TG 20:4_34:0

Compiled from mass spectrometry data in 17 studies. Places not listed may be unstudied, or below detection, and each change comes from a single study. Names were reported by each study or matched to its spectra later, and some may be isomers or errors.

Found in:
  blood plasma (Homo sapiens) | 4 studies
  liver (Mus musculus) | 2 studies
  blood serum (Homo sapiens) | 1 study
  adipose stem cells (Homo sapiens) | 1 study
  umbilical cord blood plasma (Homo sapiens) | 1 study
  MCF-7 cells (Homo sapiens) | 1 study
  feces (Homo sapiens) | 1 study
  A549 cells (Homo sapiens) | 1 study
  bone marrow-derived macrophages (Mus musculus) | 1 study
  liver tumor (Mus musculus) | 1 study
  blood plasma (Mus musculus) | 1 study
  white adipose tissue (Myotis lucifugus) | 1 study
  liver (Rattus norvegicus) | 1 study

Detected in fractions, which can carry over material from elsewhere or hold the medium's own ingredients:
  SH-SY5Y cells, endolysosomes (Homo sapiens) | 1 study

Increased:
  long-chain triglyceride ketogenic diet vs control diet, in plasma of mice bearing A375 human melanoma xenografts: 3.3-fold (n=11)
  LCT-MCT ketogenic diet vs control diet, in plasma of mice bearing A375 human melanoma xenografts: 2.5-fold (n=10)
  long-chain triglyceride ketogenic diet vs control diet, in plasma of mice bearing WM3000 human melanoma xenografts: 4.8-fold (n=12)
  LCT-MCT ketogenic diet vs control diet, in plasma of mice bearing WM3000 human melanoma xenografts: 5.3-fold (n=12); this study has 2 more such comparisons
  acetylated LDL preload vs untreated, in bone marrow-derived macrophages from male C57BL/6J mice: 18-fold (n=4)
  TLR3 ligand (48 h) vs untreated, in bone marrow-derived macrophages from male C57BL/6J mice: 18-fold (n=4)
  TLR4 ligand (48 h) vs untreated, in bone marrow-derived macrophages from male C57BL/6J mice: 48-fold (n=4)
  TLR3 ligand (48 h) vs no ligand, both preloaded with acetylated LDL, in bone marrow-derived macrophages from male C57BL/6J mice: 3.3-fold (n=4); this study has 2 more such comparisons
  TLR3 ligand (24 h) vs untreated, in bone marrow-derived macrophages differentiated in culture from C57BL/6J mice: 4.3-fold (n=4)
  TLR4 ligand (24 h) vs untreated, in bone marrow-derived macrophages differentiated in culture from C57BL/6J mice: 4.5-fold (n=4)
  TLR3 ligand (48 h) vs untreated, in bone marrow-derived macrophages differentiated in culture from C57BL/6J mice: 18-fold (n=4)
  TLR4 ligand (48 h) vs untreated, in bone marrow-derived macrophages differentiated in culture from C57BL/6J mice: 16-fold (n=4)
  TLR7 ligand (48 h) vs untreated, in bone marrow-derived macrophages differentiated in culture from C57BL/6J mice: 2.7-fold (n=4)
  TLR2 ligand (48 h) vs untreated, wild type, in bone marrow-derived macrophages from C57BL/6J mice: 1.6-fold (n=4)
  TLR3 ligand (48 h) vs untreated, wild type, in bone marrow-derived macrophages from C57BL/6J mice: 14-fold (n=3)
  TLR4 ligand (48 h) vs untreated, wild type, in bone marrow-derived macrophages from C57BL/6J mice: 24-fold (n=4)
  TLR3 ligand (48 h) vs untreated, TRIF knockout, in bone marrow-derived macrophages from C57BL/6J mice: 1.5-fold (n=4)
  TLR4 ligand (48 h) vs untreated, TRIF knockout, in bone marrow-derived macrophages from C57BL/6J mice: 2.8-fold (n=3)
  TLR3 ligand (48 h) vs untreated, in bone marrow-derived macrophages from C57BL/6J mice: 33-fold (n=4)
  TLR4 ligand (48 h) vs untreated, in bone marrow-derived macrophages from C57BL/6J mice: 24-fold (n=4)
  TLR7 ligand (48 h) vs untreated, in bone marrow-derived macrophages from C57BL/6J mice: 9.1-fold (n=4)
  TLR9 ligand (48 h) vs untreated, in bone marrow-derived macrophages from C57BL/6J mice: 2.5-fold (n=4)
  TLR4 ligand (48 h) vs untreated, in MyD88 knockout, in bone marrow-derived macrophages from C57BL/6J mice: 3.4-fold (n=4)
  interferon-beta vs untreated, in bone marrow-derived macrophages from C57BL/6J mice, wild-type: 1.8-fold (n=4)
  interferon-gamma vs untreated, in bone marrow-derived macrophages from C57BL/6J mice, wild-type: 1.9-fold (n=4)
  TLR3 ligand vs untreated, in bone marrow-derived macrophages from C57BL/6J mice, wild-type: 14-fold (n=4)
  TLR4 ligand vs untreated, in bone marrow-derived macrophages from C57BL/6J mice, wild-type: 7.4-fold (n=4); this study has 2 more such comparisons
  high fat diet vs control diet, both PBS injected, in liver of adult male C57BL/6N mice: 16-fold (n=4)
  tumor vs adjacent liver, high fat diet with diethylnitrosamine, in hepatocellular carcinoma tumor tissue of adult male C57BL/6N mice vs liver of adult male C57BL/6N mice: 4.4-fold (n=4)
  giredestrant (2 days) vs DMSO, in human MCF-7 breast cancer cells: 1.7-fold (n=4)
  giredestrant (7 days) vs DMSO, in human MCF-7 breast cancer cells: 3.9-fold (n=4)
  giredestrant (14 days) vs DMSO, in human MCF-7 breast cancer cells: 3.4-fold (n=4)
  giredestrant (1 nM, 7 days) vs DMSO, in human MCF-7 breast cancer cells: 5.5-fold (n=4)
  palbociclib (200 nM, 7 days) vs DMSO, in human MCF-7 breast cancer cells: 3.2-fold (n=4)
  giredestrant plus palbociclib (7 days) vs DMSO, in human MCF-7 breast cancer cells: 19-fold (n=4)
  giredestrant (1 nM, 7 days) vs DMSO, in human T-47D breast cancer cells: 2.5-fold (n=4)
  palbociclib (200 nM, 7 days) vs DMSO, in human T-47D breast cancer cells: 1.7-fold (n=4)
  giredestrant plus palbociclib (7 days) vs DMSO, in human T-47D breast cancer cells: 3.7-fold (n=4)

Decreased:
  TLR4 ligand vs untreated, in IFNAR knockout cells, in bone marrow-derived macrophages from C57BL/6J mice, IFNAR knockout: 1.6-fold (n=4)